## Sus scrofa C2H19orf25 (Chromosome 2 C19orf25 homolog) [A0A5G2R4H4]

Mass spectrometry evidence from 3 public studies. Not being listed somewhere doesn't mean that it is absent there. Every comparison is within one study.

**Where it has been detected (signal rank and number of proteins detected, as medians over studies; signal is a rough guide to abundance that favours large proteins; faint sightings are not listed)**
  endometrium [#2900 of 5100 (1 study)]
  liver [#3500 of 5600 (1 study)]
  anterior pituitary cells [#4200 of 6400 (1 study)]